## Sperm protein associated with the nucleus on the X chromosome A (SPANXA1) in Homo sapiens

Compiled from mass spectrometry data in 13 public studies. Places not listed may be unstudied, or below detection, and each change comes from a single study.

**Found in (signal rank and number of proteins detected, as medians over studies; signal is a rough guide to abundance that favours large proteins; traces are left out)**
- semen — #120 of 1800 (1 study)
- sperm — #330 of 2300 (7 studies, 8 to 1100)
- DAOY cells — #4400 of 7000 (1 study)

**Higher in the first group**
- human HCCLM3 hepatocellular carcinoma cells; TGFB1 (10 ng/mL, 48 h) vs untreated: 2.6x (n=3)
- human K029A melanoma cells; chronic BRAF-inhibitor resistant vs parental, both DMSO-treated: 18x (n=3)
- human MDA-MB-231 breast cancer cells; palbociclib (7 days) vs DMSO, in serum-containing medium: 2.7x (n=2)
- human MDA-MB-231 breast cancer cells; palbociclib (7 days) vs DMSO, serum-free medium for the last 24 h: 2.2x (n=3)
- human SUM159 breast cancer cells; MZ1-resistant vs parental: 16x (n=4)

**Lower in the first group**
- human SW620 colorectal adenocarcinoma cells vs human SW480 colorectal adenocarcinoma cells; SW620 vs SW480 cells: 16x (n=3)